VIT_11s0016g01380 (KH type-2 domain-containing protein), Vitis vinifera

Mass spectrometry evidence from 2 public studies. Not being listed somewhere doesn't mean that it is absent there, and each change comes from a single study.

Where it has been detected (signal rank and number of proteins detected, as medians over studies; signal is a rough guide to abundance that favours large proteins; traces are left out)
berry mesocarp | rank 570 of 1400 (1 study)
leaf petiole (Vitis vinifera with Grapevine red blotch virus) | rank 1100 of 4000 (1 study)
leaf petiole | rank 1100 of 3900 (1 study)
young leaf (Vitis vinifera with Grapevine red blotch virus) | rank 1600 of 2400 (1 study)
leaf (Vitis vinifera with Grapevine red blotch virus) | rank 1600 of 2400 (1 study)

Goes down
post-veraison vs pre-veraison — berry mesocarp of Niagara Rosada grapevine — 1.7-fold (n=3)
post-veraison vs veraison — berry mesocarp of Niagara Rosada grapevine — 1.9-fold (n=3)